## sacA (Sucrose-6-phosphate hydrolase) in Bacillus subtilis

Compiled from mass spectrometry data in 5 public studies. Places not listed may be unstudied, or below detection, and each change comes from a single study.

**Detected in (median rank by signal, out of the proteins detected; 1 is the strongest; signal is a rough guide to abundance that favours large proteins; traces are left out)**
* cultured cells: rank 1100 of 1800 (3 studies, 510 to 1200)

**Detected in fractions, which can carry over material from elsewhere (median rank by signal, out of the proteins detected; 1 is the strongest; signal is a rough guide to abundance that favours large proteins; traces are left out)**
* cultured cells, soluble fraction: rank 310 of 1700 (1 study)

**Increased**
* crude membrane fraction of Bacillus subtilis 168 carrying pRAG3::isaA grown in LB medium; subtilin-induced IsaA production (2 h) vs non-induced: quantified only in IsaA induced (n=3)
* Bacillus subtilis PY79 wild-type cells; 3% ethanol (60 min) vs untreated: 2.7-fold (n=3)
* Bacillus subtilis PY79 cells with clean deletion of rsbRA-rsbS and all other stressosome components; 3% ethanol (60 min) vs untreated, in stressosome deletion strain: 2.3-fold (n=3)
* Bacillus subtilis PY79 cells with stop codons in rsbRA and rsbS and deletion of other stressosome components vs Bacillus subtilis PY79 wild-type cells; rsbRA and rsbS stop codons with other stressosome component deletions vs wild type, untreated: 1.9-fold (n=3)

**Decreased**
* Bacillus subtilis cultures grown in LB medium at 37 °C; 60 min at 54 °C vs before heat shock, wild type: 2.6-fold (n=3)